# Proteome of untreated wild-type Bacillus subtilis PY79 cells [1-406 of 1627]

Whole-cell protein content of the laboratory Bacillus subtilis strain PY79, grown without added stress. It serves as the reference strain in a study of how the stressosome, a sensory complex that controls the general stress sigma factor sigma-B, perceives environmental stress.

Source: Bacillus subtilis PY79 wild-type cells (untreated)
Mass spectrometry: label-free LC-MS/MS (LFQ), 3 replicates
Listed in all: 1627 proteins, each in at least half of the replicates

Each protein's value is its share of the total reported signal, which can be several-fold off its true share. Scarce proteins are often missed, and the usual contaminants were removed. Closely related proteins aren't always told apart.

1. tuf – Elongation factor Tu [P33166] | 4.6%
2. rplL – Large ribosomal subunit protein bL12 [P02394] | 3.4%
3. rplE – Large ribosomal subunit protein uL5 [P12877] | 1.9%
4. rpsG – Small ribosomal subunit protein uS7 [P21469] | 1.9%
5. rpsE – Small ribosomal subunit protein uS5 [P21467] | 1.8%
6. tsf – Elongation factor Ts [P80700] | 1.6%
7. rpsH – Small ribosomal subunit protein uS8 [P12879] | 1.5%
8. rplB – Large ribosomal subunit protein uL2 [P42919] | 1.5%
9. rpmD – Large ribosomal subunit protein uL30 [P19947] | 1.4%
10. rpsJ – Small ribosomal subunit protein uS10 [P21471] | 1.4%
11. rplU – Large ribosomal subunit protein bL21 [P26908] | 1.3%
12. hbs – DNA-binding protein HU 1 [P08821] | 1.3%
13. rpsT – Small ribosomal subunit protein bS20 [P21477] | 1.3%
14. rpsC – Small ribosomal subunit protein uS3 [P21465] | 1.3%
15. rplX – Large ribosomal subunit protein uL24 [P0CI78] | 1.2%
16. rplN – Large ribosomal subunit protein uL14 [P12875] | 1.2%
17. rplO – Large ribosomal subunit protein uL15 [P19946] | 1.1%
18. ahpC – Alkyl hydroperoxide reductase C [P80239] | 1.1%
19. rpsP – Small ribosomal subunit protein bS16 [P21474] | 1.1%
20. acpA – Acyl carrier protein [P80643] | 1.1%
21. gapA – Glyceraldehyde-3-phosphate dehydrogenase 1 [P09124] | 1.1%
22. rplA – Large ribosomal subunit protein uL1 [Q06797] | 1%
23. rpmC – Large ribosomal subunit protein uL29 [P12873] | 1%
24. rplQ – Large ribosomal subunit protein bL17 [P20277] | 1%
25. fusA – Elongation factor G [P80868] | 0.98%
26. rplT – Large ribosomal subunit protein bL20 [P55873] | 0.96%
27. rplK – Large ribosomal subunit protein uL11 [Q06796] | 0.95%
28. rpsD – Small ribosomal subunit protein uS4 [P21466] | 0.95%
29. rpsS – Small ribosomal subunit protein uS19 [P21476] | 0.94%
30. rplV – Large ribosomal subunit protein uL22 [P42060] | 0.93%
31. rplD – Large ribosomal subunit protein uL4 [P42921] | 0.9%
32. rpsB – Small ribosomal subunit protein uS2 [P21464] | 0.88%
33. tig – Trigger factor [P80698] | 0.88%
34. rpsK – Small ribosomal subunit protein uS11 [P04969] | 0.82%
35. rpmJ – Large ribosomal subunit protein bL36 [P20278] | 0.81%
36. rplF – Large ribosomal subunit protein uL6 [P46898] | 0.81%
37. groEL – Chaperonin GroEL [P28598] | 0.8%
38. rplW – Large ribosomal subunit protein uL23 [P42924] | 0.79%
39. rpsF – Small ribosomal subunit protein bS6 [P21468] | 0.76%
40. rplC – Large ribosomal subunit protein uL3 [P42920] | 0.73%
41. rpsI – Small ribosomal subunit protein uS9 [P21470] | 0.72%
42. rpsM – Small ribosomal subunit protein uS13 [P20282] | 0.66%
43. eno – Enolase [P37869] | 0.65%
44. rplJ – Large ribosomal subunit protein uL10 [P42923] | 0.64%
45. pdhA – Pyruvate dehydrogenase E1 component subunit alpha [P21881] | 0.63%
46. rpmE – Large ribosomal subunit protein bL31 [Q03223] | 0.62%
47. pdhB – Pyruvate dehydrogenase E1 component subunit beta [P21882] | 0.58%
48. rpmI – Large ribosomal subunit protein bL35 [P55874] | 0.58%
49. fbaA – Probable fructose-bisphosphate aldolase [P13243] | 0.58%
50. rplS – Large ribosomal subunit protein bL19 [O31742] | 0.56%
51. rplR – Large ribosomal subunit protein uL18 [P46899] | 0.54%
52. yugI – General stress protein 13 [P80870] | 0.52%
53. rpsO – Small ribosomal subunit protein uS15 [P21473] | 0.52%
54. pdhC – Dihydrolipoyllysine-residue acetyltransferase component of pyruvate dehydrogenase complex [P21883] | 0.5%
55. rplM – Large ribosomal subunit protein uL13 [P70974] | 0.49%
56. rpmA – Large ribosomal subunit protein bL27 [P05657] | 0.46%
57. pdhD – Dihydrolipoyl dehydrogenase [P21880] | 0.45%
58. dnaK – Chaperone protein DnaK [P17820] | 0.42%
59. rpsL – Small ribosomal subunit protein uS12 [P21472] | 0.41%
60. rpmGA – Large ribosomal subunit protein bL33A [P56849] | 0.38%
61. abrB – Transition state regulatory protein AbrB [P08874] | 0.38%
62. rpoA – DNA-directed RNA polymerase subunit alpha [P20429] | 0.36%
63. hag – Flagellin [P02968] | 0.35%
64. rpsR – Small ribosomal subunit protein bS18 [P21475] | 0.34%
65. groES – Co-chaperonin GroES [P28599] | 0.34%
66. ptsH – Phosphocarrier protein HPr [P08877] | 0.29%
67. atpD – ATP synthase subunit beta [P37809] | 0.29%
68. pgk – Phosphoglycerate kinase [P40924] | 0.28%
69. ppiB – Peptidyl-prolyl cis-trans isomerase B [P35137] | 0.28%
70. yjlD – NADH dehydrogenase-like protein YjlD [P80861] | 0.27%
71. frr – Ribosome-recycling factor [P81101] | 0.26%
72. pyk – Pyruvate kinase [P80885] | 0.25%
73. atpA – ATP synthase subunit alpha [P37808] | 0.24%
74. clpP – ATP-dependent Clp protease proteolytic subunit [P80244] | 0.24%
75. glnA – Glutamine synthetase [P12425] | 0.23%
76. yumC – Ferredoxin--NADP reductase 2 [O05268] | 0.23%
77. rplP – Large ribosomal subunit protein uL16 [P14577] | 0.23%
78. tpiA – Triosephosphate isomerase [P27876] | 0.23%
79. trxA – Thioredoxin [P14949] | 0.22%
80. infC – Translation initiation factor IF-3 [P55872] | 0.22%
81. sufC – Vegetative protein 296 [P80866] | 0.22%
82. rpsU – Small ribosomal subunit protein bS21 [P21478] | 0.21%
83. rpoC – DNA-directed RNA polymerase subunit beta' [P37871] | 0.21%
84. rpmF – Large ribosomal subunit protein bL32 [O34687] | 0.21%
85. cshA – DEAD-box ATP-dependent RNA helicase CshA [P96614] | 0.2%
86. ackA – Acetate kinase [P37877] | 0.2%
87. pta – Phosphate acetyltransferase [P39646] | 0.2%
88. tkt – Transketolase [P45694] | 0.19%
89. guaA – GMP synthase [glutamine-hydrolyzing] [P29727] | 0.19%
90. glpD – Aerobic glycerol-3-phosphate dehydrogenase [P18158] | 0.19%
91. guaB – Inosine-5'-monophosphate dehydrogenase [P21879] | 0.19%
92. mtlF – Mannitol-specific phosphotransferase enzyme IIA component [C0H3V2] | 0.18%
93. yukE – Protein YukE [C0SP85] | 0.18%
94. ylmD – Purine nucleoside phosphorylase YlmD [O31726] | 0.17%
95. infA – Translation initiation factor IF-1 [P20458] | 0.17%
96. metK – S-adenosylmethionine synthase [P54419] | 0.17%
97. fabI – Enoyl-[acyl-carrier-protein] reductase [NADH] FabI [P54616] | 0.17%
98. ptsI – Phosphoenolpyruvate-protein phosphotransferase [P08838] | 0.17%
99. efp – Elongation factor P [P49778] | 0.17%
100. rpsQ – Small ribosomal subunit protein uS17 [P12874] | 0.16%
101. adk – Adenylate kinase [P16304] | 0.16%
102. cmk – Cytidylate kinase [P38493] | 0.16%
103. sufD – Iron-sulfur cluster assembly protein SufD [O32165] | 0.15%
104. fabF – 3-oxoacyl-[acyl-carrier-protein] synthase 2 [O34340] | 0.15%
105. lysS – Lysine--tRNA ligase [P37477] | 0.15%
106. yjlC – Uncharacterized protein YjlC [O34633] | 0.15%
107. tpx – Thiol peroxidase [P80864] | 0.15%
108. metQ – Methionine-binding lipoprotein MetQ [O32167] | 0.15%
109. codY – Global transcriptional regulator CodY [P39779] | 0.15%
110. greA – Transcription elongation factor GreA [P80240] | 0.15%
111. ppaC – Manganese-dependent inorganic pyrophosphatase [P37487] | 0.14%
112. rpoB – DNA-directed RNA polymerase subunit beta [P37870] | 0.14%
113. grpE – Protein GrpE [P15874] | 0.14%
114. prsA – Foldase protein PrsA [P24327] | 0.14%
115. sodA – Superoxide dismutase [Mn] [P54375] | 0.13%
116. sufB – Iron-sulfur cluster assembly protein SufB [O32162] | 0.13%
117. yceD – General stress protein 16U [P80875] | 0.13%
118. rnc – Ribonuclease 3 [P51833] | 0.13%
119. dapH – 2,3,4,5-tetrahydropyridine-2,6-dicarboxylate N-acetyltransferase [O34981] | 0.13%
120. glpK – Glycerol kinase [P18157] | 0.13%
121. ftsA – Cell division protein FtsA [P28264] | 0.12%
122. asnS – Asparagine--tRNA ligase [P39772] | 0.12%
123. bipA – Large ribosomal subunit assembly factor BipA [O07631] | 0.12%
124. pnp – Polyribonucleotide nucleotidyltransferase [P50849] | 0.12%
125. fabG – 3-oxoacyl-[acyl-carrier-protein] reductase FabG [P51831] | 0.12%
126. manP – PTS system mannose-specific EIIBCA component [O31645] | 0.11%
127. topA – DNA topoisomerase 1 [P39814] | 0.11%
128. gtaB – UTP--glucose-1-phosphate uridylyltransferase [Q05852] | 0.11%
129. pgi – Glucose-6-phosphate isomerase [P80860] | 0.11%
130. clpE – ATP-dependent Clp protease ATP-binding subunit ClpE [O31673] | 0.11%
131. dltC – D-alanyl carrier protein [P39579] | 0.11%
132. upp – Uracil phosphoribosyltransferase [P39149] | 0.11%
133. murAA – UDP-N-acetylglucosamine 1-carboxyvinyltransferase 1 [P70965] | 0.11%
134. nadE – NH(3)-dependent NAD(+) synthetase [P08164] | 0.11%
135. mbl – Cell shape-determining protein Mbl [P39751] | 0.1%
136. yneF – UPF0154 protein YneF [P45708] | 0.1%
137. gltC – Transcriptional dual regulator GltC [P20668] | 0.1%
138. prs – Ribose-phosphate pyrophosphokinase [P14193] | 0.1%
139. glyA – Serine hydroxymethyltransferase [P39148] | 0.1%
140. yqgA – Cell wall-binding protein YqgA [P54484] | 0.1%
141. accB – Biotin carboxyl carrier protein of acetyl-CoA carboxylase [P49786] | 0.1%
142. pfkA – ATP-dependent 6-phosphofructokinase [O34529] | 0.1%
143. clpX – ATP-dependent Clp protease ATP-binding subunit ClpX [P50866] | 0.1%
144. rimI – Putative [ribosomal protein bS18]-alanine N-acetyltransferase [O05517] | 0.1%
145. yaaK – Nucleoid-associated protein YaaK [P24281] | 0.1%
146. glmS – Glutamine--fructose-6-phosphate aminotransferase [isomerizing] [P0CI73] | 0.099%
147. atpC – ATP synthase epsilon chain [P37812] | 0.098%
148. nusG – Transcription termination/antitermination protein NusG [Q06795] | 0.096%
149. gpmI – 2,3-bisphosphoglycerate-independent phosphoglycerate mutase [P39773] | 0.096%
150. yheA – UPF0342 protein YheA [O07542] | 0.095%
151. infB – Translation initiation factor IF-2 [P17889] | 0.094%
152. atpH – ATP synthase subunit delta [P37811] | 0.094%
153. fabD – Malonyl CoA-acyl carrier protein transacylase [P71019] | 0.094%
154. odhB – Dihydrolipoyllysine-residue succinyltransferase component of 2-oxoglutarate dehydrogenase complex [P16263] | 0.093%
155. ansB – Aspartate ammonia-lyase [P26899] | 0.093%
156. aroB – 3-dehydroquinate synthase [P31102] | 0.093%
157. ytsJ – Bifunctional malic/malolactic enzyme [O34962] | 0.092%
158. gatA – Glutamyl-tRNA(Gln) amidotransferase subunit A [O06491] | 0.092%
159. qoxA – Quinol oxidase subunit 2 [P34957] | 0.092%
160. ymfF – Probable inactive metalloprotease YmfF [O31764] | 0.091%
161. fabHA – Beta-ketoacyl-[acyl-carrier-protein] synthase III 1 [O34746] | 0.091%
162. accD – Acetyl-coenzyme A carboxylase carboxyl transferase subunit beta [C0SP93] | 0.091%
163. fumC – Fumarate hydratase class II [P07343] | 0.089%
164. nusA – Transcription termination/antitermination protein NusA [P32727] | 0.089%
165. ypfD – Small ribosomal subunit protein bS1 homolog [P38494] | 0.088%
166. rpoE – DNA-directed RNA polymerase subunit delta [P12464] | 0.088%
167. gatB – Aspartyl/glutamyl-tRNA(Asn/Gln) amidotransferase subunit B [O30509] | 0.087%
168. gndA – 6-phosphogluconate dehydrogenase, NADP(+)-dependent, decarboxylating [P80859] | 0.087%
169. ykpA – Uncharacterized ABC transporter ATP-binding protein YkpA [O31716] | 0.086%
170. sufS – Cysteine desulfurase SufS [O32164] | 0.086%
171. pyrG – CTP synthase [P13242] | 0.085%
172. ftsZ – Cell division protein FtsZ [P17865] | 0.085%
173. mreB – Cell shape-determining protein MreB [Q01465] | 0.084%
174. ytpP – Thioredoxin-like protein YtpP [O34357] | 0.083%
175. mdh – Malate dehydrogenase [P49814] | 0.082%
176. ileS – Isoleucine--tRNA ligase [Q45477] | 0.082%
177. pyrH – Uridylate kinase [O31749] | 0.081%
178. yqjE – Uncharacterized protein YqjE [P54542] | 0.081%
179. yoxD – Uncharacterized oxidoreductase YoxD [P14802] | 0.08%
180. gatC – Glutamyl-tRNA(Gln) amidotransferase subunit C [O06492] | 0.079%
181. pgcA – Phosphoglucomutase [P18159] | 0.079%
182. yutI – Putative nitrogen fixation protein YutI [O32119] | 0.078%
183. tal – Transaldolase [P19669] | 0.078%
184. atpF – ATP synthase subunit b [P37814] | 0.078%
185. ytpR – Putative tRNA-binding protein YtpR [O34943] | 0.077%
186. ptsG – PTS system glucose-specific EIICBA component [P20166] | 0.077%
187. ykaA – UPF0111 protein YkaA [O34454] | 0.077%
188. gltX – Glutamate--tRNA ligase [P22250] | 0.077%
189. hprT – Hypoxanthine-guanine phosphoribosyltransferase [P37472] | 0.076%
190. rpoZ – DNA-directed RNA polymerase subunit omega [O35011] | 0.076%
191. ykuJ – Uncharacterized protein YkuJ [O34588] | 0.075%
192. metG – Methionine--tRNA ligase [P37465] | 0.075%
193. ahpF – NADH dehydrogenase [P42974] | 0.075%
194. accC1 – Biotin carboxylase 1 [P49787] | 0.074%
195. yceC – Stress response protein SCP2 [P81100] | 0.073%
196. asnB – Asparagine synthetase [glutamine-hydrolyzing] 1 [P54420] | 0.073%
197. pdp – Pyrimidine-nucleoside phosphorylase [P39142] | 0.072%
198. odhA – 2-oxoglutarate dehydrogenase E1 component [P23129] | 0.071%
199. aroA – Protein AroA(G) [P39912] | 0.07%
200. treP – PTS system trehalose-specific EIIBC component [P39794] | 0.069%
201. fer – Ferredoxin [P50727] | 0.069%
202. sigA – RNA polymerase sigma factor SigA [P06224] | 0.069%
203. tyrS1 – Tyrosine--tRNA ligase 1 [P22326] | 0.069%
204. qoxB – Quinol oxidase subunit 1 [P34956] | 0.069%
205. dltA – D-alanine--D-alanyl carrier protein ligase [P39581] | 0.069%
206. cspC – Cold shock protein CspC [P39158] | 0.068%
207. rplI – Large ribosomal subunit protein bL9 [P37437] | 0.068%
208. dnaC – Replicative DNA helicase DnaC [P37469] | 0.068%
209. valS – Valine--tRNA ligase [Q05873] | 0.067%
210. speE – Polyamine aminopropyltransferase [P70998] | 0.067%
211. deoC – Deoxyribose-phosphate aldolase [P39121] | 0.067%
212. rluB – Ribosomal large subunit pseudouridine synthase B [P35159] | 0.067%
213. menB – 1,4-dihydroxy-2-naphthoyl-CoA synthase [P23966] | 0.066%
214. apt – Adenine phosphoribosyltransferase [O34443] | 0.066%
215. deoD – Purine nucleoside phosphorylase DeoD-type [O34925] | 0.065%
216. aspB – Aspartate aminotransferase [P53001] | 0.065%
217. ychF – Ribosome-binding ATPase YchF [P37518] | 0.065%
218. punA – Purine nucleoside phosphorylase 1 [P46354] | 0.065%
219. ydbP – Thioredoxin-like protein YdbP [P96611] | 0.064%
220. yqeI – Probable RNA-binding protein YqeI [P54454] | 0.064%
221. yvgN – Glyoxal reductase [O32210] | 0.063%
222. rnjA – Ribonuclease J1 [Q45493] | 0.063%
223. yxkC – Uncharacterized protein YxkC [P94356] | 0.063%
224. ssbA – Single-stranded DNA-binding protein A [P37455] | 0.062%
225. plsC – 1-acyl-sn-glycerol-3-phosphate acyltransferase [O07584] | 0.062%
226. atpG – ATP synthase gamma chain [P37810] | 0.06%
227. yloU – Uncharacterized protein YloU [O34318] | 0.06%
228. yrbF – Sec translocon accessory complex subunit YrbF [O32052] | 0.059%
229. yodC – Putative NAD(P)H nitroreductase YodC [P81102] | 0.059%
230. cysS – Cysteine--tRNA ligase [Q06752] | 0.059%
231. leuS – Leucine--tRNA ligase [P36430] | 0.058%
232. lytE – Probable peptidoglycan endopeptidase LytE [P54421] | 0.058%
233. abh – Putative transition state regulator Abh [P39758] | 0.058%
234. argS – Arginine--tRNA ligase [P46906] | 0.057%
235. dapA – 4-hydroxy-tetrahydrodipicolinate synthase [Q04796] | 0.057%
236. manA – Mannose-6-phosphate isomerase ManA [O31646] | 0.057%
237. ansA – L-asparaginase 1 [P26900] | 0.056%
238. treA – Trehalose-6-phosphate hydrolase [P39795] | 0.056%
239. serS – Serine--tRNA ligase [P37464] | 0.056%
240. ynzC – UPF0291 protein YnzC [O31818] | 0.056%
241. speB – Agmatinase [P70999] | 0.056%
242. divIVA – Septum site-determining protein DivIVA [P71021] | 0.056%
243. zwf – Glucose-6-phosphate 1-dehydrogenase [P54547] | 0.055%
244. miaB – tRNA-2-methylthio-N(6)-dimethylallyladenosine synthase [O31778] | 0.055%
245. proS – Proline--tRNA ligase [O31755] | 0.055%
246. pdxS – Pyridoxal 5'-phosphate synthase subunit PdxS [P37527] | 0.055%
247. folD – Bifunctional protein FolD [P54382] | 0.054%
248. yeeI – Probable transcriptional regulatory protein YeeI [O31509] | 0.054%
249. yoeB – Uncharacterized protein YoeB [O34841] | 0.053%
250. gpsB – Cell cycle protein GpsB [P0CI74] | 0.053%
251. fabL – Enoyl-[acyl-carrier-protein] reductase [NADPH] FabL [P71079] | 0.053%
252. rimP – Ribosome maturation factor RimP [P32726] | 0.053%
253. rsmB – Probable ribosomal RNA small subunit methyltransferase B [P94464] | 0.053%
254. gcvH – Glycine cleavage system H protein [O32174] | 0.053%
255. recA – Protein RecA [P16971] | 0.052%
256. yacO – Putative TrmH family tRNA/rRNA methyltransferase YacO [Q06753] | 0.052%
257. drm – Phosphopentomutase [P46353] | 0.052%
258. yqeY – Uncharacterized protein YqeY [P54464] | 0.052%
259. cutI – Copper-binding protein CutI [P94431] | 0.052%
260. glmM – Phosphoglucosamine mutase [O34824] | 0.052%
261. icd – Isocitrate dehydrogenase [NADP] [P39126] | 0.051%
262. spo0M – Sporulation-control protein spo0M [P71088] | 0.051%
263. thrS – Threonine--tRNA ligase 1 [P18255] | 0.051%
264. murB – UDP-N-acetylenolpyruvoylglucosamine reductase [P18579] | 0.051%
265. yfiY – Probable siderophore-binding lipoprotein YfiY [O31567] | 0.05%
266. asd – Aspartate-semialdehyde dehydrogenase [Q04797] | 0.05%
267. trmFO – Methylenetetrahydrofolate--tRNA-(uracil-5-)-methyltransferase TrmFO [P39815] | 0.05%
268. nos – Nitric oxide synthase oxygenase [O34453] | 0.05%
269. prfB – Peptide chain release factor 2 [P28367] | 0.05%
270. dnaJ – Chaperone protein DnaJ [P17631] | 0.049%
271. rho – Transcription termination factor Rho [Q03222] | 0.049%
272. wapA – tRNA nuclease WapA [Q07833] | 0.049%
273. rbfA – Ribosome-binding factor A [P32731] | 0.049%
274. pgl – 6-phosphogluconolactonase [O34499] | 0.048%
275. yjoA – Uncharacterized protein YjoA [O34334] | 0.048%
276. fabHB – Beta-ketoacyl-[acyl-carrier-protein] synthase III 2 [O07600] | 0.047%
277. clpC – Negative regulator of genetic competence ClpC/MecB [P37571] | 0.047%
278. yqhY – Uncharacterized protein YqhY [P54519] | 0.047%
279. ypcP – 5'-3' exonuclease [P54161] | 0.047%
280. ccpN – Transcriptional repressor CcpN [O34994] | 0.047%
281. ccpA – Catabolite control protein A [P25144] | 0.046%
282. rsbV – Anti-sigma-B factor antagonist [P17903] | 0.046%
283. ytsP – Protein YtsP [O34553] | 0.046%
284. aspS – Aspartate--tRNA(Asp/Asn) ligase [O32038] | 0.046%
285. alaS – Alanine--tRNA ligase [O34526] | 0.046%
286. salA – Iron-sulfur cluster carrier protein [P50863] | 0.046%
287. prfA – Peptide chain release factor 1 [P45872] | 0.046%
288. opuAA – Glycine betaine transport ATP-binding protein OpuAA [P46920] | 0.045%
289. cspB – Cold shock protein CspB [P32081] | 0.045%
290. murC – UDP-N-acetylmuramate--L-alanine ligase [P40778] | 0.045%
291. lipA – Lipoyl synthase [O32129] | 0.045%
292. dnaN – Beta sliding clamp [P05649] | 0.045%
293. yerC – Uncharacterized protein YerC [Q7BVT7] | 0.045%
294. rok – Repressor Rok [O34857] | 0.044%
295. gabT – Probable 4-aminobutyrate aminotransferase [P94427] | 0.044%, seen in 2 of 3
296. yobI – Uncharacterized membrane protein YobI [O34784] | 0.044%
297. plsX – Phosphate acyltransferase [P71018] | 0.044%
298. yjbL – UPF0738 protein YjbL [O31610] | 0.044%
299. ddl – D-alanine--D-alanine ligase [P96612] | 0.044%
300. der – GTPase Der [P50743] | 0.043%
301. fliF – Flagellar M-ring protein [P23447] | 0.043%
302. luxS – S-ribosylhomocysteine lyase [O34667] | 0.043%
303. yfhC – Putative NAD(P)H nitroreductase YfhC [O31571] | 0.043%
304. srfAA – Surfactin synthase subunit 1 [P27206] | 0.043%
305. iscS2 – Putative cysteine desulfurase IscS 2 [O34874] | 0.043%
306. mtlD – Mannitol-1-phosphate 5-dehydrogenase [P42957] | 0.042%
307. tcdA – tRNA threonylcarbamoyladenosine dehydratase [O32037] | 0.042%
308. ftsH – ATP-dependent zinc metalloprotease FtsH [P37476] | 0.042%
309. sftA – DNA translocase SftA [C0SP86] | 0.042%
310. pdxK – Pyridoxine kinase [P39610] | 0.042%
311. comA – Transcriptional regulatory protein ComA [P14204] | 0.042%
312. obg – GTPase Obg [P20964] | 0.042%
313. trxB – Thioredoxin reductase [P80880] | 0.041%
314. yclQ – Petrobactin-binding protein YclQ [P94421] | 0.041%
315. degU – Transcriptional regulatory protein DegU [P13800] | 0.041%
316. psd – Phosphatidylserine decarboxylase proenzyme [P39822] | 0.041%
317. murE – UDP-N-acetylmuramoyl-L-alanyl-D-glutamate--2,6-diaminopimelate ligase [Q03523] | 0.04%
318. yusI – Uncharacterized protein YusI [O32175] | 0.04%
319. sufU – Zinc-dependent sulfurtransferase SufU [O32163] | 0.04%
320. nrdE – Ribonucleoside-diphosphate reductase subunit alpha [P50620] | 0.04%
321. yqzC – Uncharacterized protein YqzC [O32023] | 0.04%
322. glyS – Glycine--tRNA ligase beta subunit [P54381] | 0.04%
323. pheT – Phenylalanine--tRNA ligase beta subunit [P17922] | 0.04%
324. yurT – Uncharacterized protein YurT [O32161] | 0.04%
325. rsfS – Ribosomal silencing factor RsfS [P54457] | 0.039%
326. trmB – tRNA (guanine-N(7)-)-methyltransferase [O34522] | 0.039%
327. folE – GTP cyclohydrolase 1 [P19465] | 0.039%
328. recX – Regulatory protein RecX [O31575] | 0.039%
329. secA – Protein translocase subunit SecA [P28366] | 0.039%
330. yvfG – Uncharacterized protein YvfG [P71066] | 0.038%
331. engB – Probable GTP-binding protein EngB [P38424] | 0.038%
332. brxA – Bacilliredoxin BrxA [P54170] | 0.038%
333. iolS – Aldo-keto reductase IolS [P46336] | 0.038%
334. mleA – NAD-dependent malic enzyme 1 [P54572] | 0.038%
335. floA – Flotillin-like protein FloA [P54466] | 0.038%
336. pheS – Phenylalanine--tRNA ligase alpha subunit [P17921] | 0.037%
337. wapI – Immunity protein WapI [Q07836] | 0.037%
338. dacA – D-alanyl-D-alanine carboxypeptidase DacA [P08750] | 0.037%
339. tcyA – L-cystine-binding protein TcyA [P42199] | 0.037%
340. gsaB – Glutamate-1-semialdehyde 2,1-aminomutase 2 [P71084] | 0.037%
341. rnjB – Ribonuclease J2 [O31760] | 0.037%
342. yfmC – Fe(3+)-citrate-binding protein YfmC [O34348] | 0.037%
343. walR – Transcriptional regulatory protein WalR [P37478] | 0.037%
344. gntZ – 6-phosphogluconate dehydrogenase, NAD(+)-dependent, decarboxylating [P12013] | 0.037%
345. yhfQ – Putative ABC transporter substrate-binding lipoprotein YhfQ [C0SP94] | 0.036%
346. yqhL – Uncharacterized protein YqhL [P54510] | 0.036%
347. whiA – Probable cell division protein WhiA [O06975] | 0.036%
348. dapG – Aspartokinase 1 [Q04795] | 0.036%
349. bfmBAA – 2-oxoisovalerate dehydrogenase subunit alpha [P37940] | 0.036%
350. srfAB – Surfactin synthase subunit 2 [Q04747] | 0.036%
351. purC – Phosphoribosylaminoimidazole-succinocarboxamide synthase [P12046] | 0.036%
352. yqiT – Leucine dehydrogenase [P54531] | 0.036%
353. rbsB – Ribose import binding protein RbsB [P36949] | 0.036%
354. sucD – Succinate--CoA ligase [ADP-forming] subunit alpha [P80865] | 0.035%
355. sdhB – Succinate dehydrogenase iron-sulfur subunit [P08066] | 0.035%
356. radA – DNA repair protein RadA [P37572] | 0.035%
357. purA – Adenylosuccinate synthetase [P29726] | 0.035%
358. yccF – Uncharacterized protein YccF [O34478] | 0.035%
359. yceE – Uncharacterized protein YceE [O34384] | 0.035%
360. cshB – DEAD-box ATP-dependent RNA helicase CshB [P54475] | 0.034%
361. glyQ – Glycine--tRNA ligase alpha subunit [P54380] | 0.034%
362. accA – Acetyl-coenzyme A carboxylase carboxyl transferase subunit alpha [O34847] | 0.034%
363. relA – GTP pyrophosphokinase [O54408] | 0.034%
364. tagD – Glycerol-3-phosphate cytidylyltransferase [P27623] | 0.034%
365. lepA – Elongation factor 4 [P37949] | 0.034%
366. sucC – Succinate--CoA ligase [ADP-forming] subunit beta [P80886] | 0.034%
367. recG – ATP-dependent DNA helicase RecG [O34942] | 0.033%
368. ftsY – Signal recognition particle receptor FtsY [P51835] | 0.033%
369. hisS – Histidine--tRNA ligase [O32039] | 0.033%
370. katA – Vegetative catalase [P26901] | 0.033%
371. brxB – Bacilliredoxin BrxB [P54534] | 0.032%
372. trhO – tRNA uridine(34) hydroxylase [O31457] | 0.032%
373. pyc – Pyruvate carboxylase [Q9KWU4] | 0.032%
374. panB – 3-methyl-2-oxobutanoate hydroxymethyltransferase [P52996] | 0.032%
375. gmk – Guanylate kinase [O34328] | 0.032%
376. rbsD – D-ribose pyranase [P36946] | 0.032%
377. mutS – DNA mismatch repair protein MutS [P49849] | 0.032%
378. fmt – Methionyl-tRNA formyltransferase [P94463] | 0.031%
379. murD – UDP-N-acetylmuramoylalanine--D-glutamate ligase [Q03522] | 0.031%
380. glmU – Bifunctional protein GlmU [P14192] | 0.03%
381. yhaQ – Uncharacterized ABC transporter ATP-binding protein YhaQ [C0SPB4] | 0.03%
382. gudB – Cryptic catabolic NAD-specific glutamate dehydrogenase GudB [P50735] | 0.03%
383. murF – UDP-N-acetylmuramoyl-tripeptide--D-alanyl-D-alanine ligase [P96613] | 0.03%
384. ald – Alanine dehydrogenase [Q08352] | 0.03%
385. gpsA – Glycerol-3-phosphate dehydrogenase [NAD(P)+] [P46919] | 0.03%
386. ytwF – Putative sulfurtransferase YtwF [O32072] | 0.029%
387. yfkO – Putative NAD(P)H nitroreductase YfkO [O34475] | 0.029%
388. pepF – Oligopeptidase PepF [O31605] | 0.029%
389. hit – Protein hit [O07513] | 0.029%
390. ridA – 2-iminobutanoate/2-iminopropanoate deaminase [P37552] | 0.029%
391. pdaC – Peptidoglycan-N-acetylmuramic acid deacetylase PdaC [O34798] | 0.029%
392. misCA – Membrane protein insertase MisCA [Q01625] | 0.028%
393. nrdF – Ribonucleoside-diphosphate reductase subunit beta [P50621] | 0.028%
394. purU – Formyltetrahydrofolate deformylase [O34990] | 0.028%
395. trhP2 – tRNA hydroxylation protein P2 [O32035] | 0.028%
396. defB – Peptide deformylase 2 [Q45495] | 0.028%
397. rqcP – RQC P-site tRNA stabilizing factor [P37557] | 0.028%
398. hemL – Glutamate-1-semialdehyde 2,1-aminomutase [P30949] | 0.028%
399. hemB – Delta-aminolevulinic acid dehydratase [P30950] | 0.028%
400. yitK – Nucleotide-binding protein BSU11020 [O06746] | 0.028%
401. ispG – 4-hydroxy-3-methylbut-2-en-1-yl diphosphate synthase (flavodoxin) [P54482] | 0.028%
402. gyrB – DNA gyrase subunit B [P05652] | 0.027%
403. yaaN – Uncharacterized protein YaaN [P37535] | 0.027%
404. ykwC – Uncharacterized oxidoreductase YkwC [O34948] | 0.027%
405. fur – Ferric uptake regulation protein [P54574] | 0.027%
406. galE – UDP-glucose 4-epimerase [P55180] | 0.026%

Translation elongation factors and ribosomal proteins dominate the top of the list, followed by chaperones and glycolytic enzymes such as GapA, enolase and fructose-bisphosphate aldolase, as expected for growing bacterial cells.